**Homo sapiens Zinc finger protein with KRAB and SCAN domains 2 (ZKSCAN2) [Q63HK3]**

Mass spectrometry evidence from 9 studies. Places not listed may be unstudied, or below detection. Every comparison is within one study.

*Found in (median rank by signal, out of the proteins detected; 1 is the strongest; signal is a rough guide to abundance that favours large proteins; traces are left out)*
- D283 Med cells — #3700 of 9600 (1 study)
- WM239A cells — #3200 of 7200 (1 study)
- MEL202 R625G-DEG cells — #4300 of 7900 (1 study)

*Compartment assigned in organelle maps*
- nucleus — NCI-H1975 cells, NCI-H727 cells, iNeurons

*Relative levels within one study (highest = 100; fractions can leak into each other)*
- HPB-ALL cells 100, MOLT-14 cells 86, BE-13 cells 60, 697 cells 60, down to A3 cells 31

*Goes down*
- 500 nM brequinar (24 h) vs DMSO [human PaTu-8902 pancreatic cancer cells]: 1.4-fold (n=3)
- 5 uM brequinar (24 h) vs DMSO [human PaTu-8902 pancreatic cancer cells]: 1.7-fold (n=3)

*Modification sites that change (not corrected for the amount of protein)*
- S136 phosphorylation (Q63HK3): 4 days vs 0 min of differentiation [human pluripotent stem cells differentiating into cerebral organoids]: 1.4-fold higher (n=4)
- S136 phosphorylation (Q63HK3): 8 days vs 0 min of differentiation [human pluripotent stem cells differentiating into cerebral organoids]: 1.3-fold higher (n=4)
- T594 and/or S600 phosphorylation (Q63HK3): doxycycline-induced KRAS G12D vs vehicle [human iPSC-derived alveolar epithelial type 2 cells carrying doxycycline-inducible KRAS G12D]: 1.3-fold lower (n=4)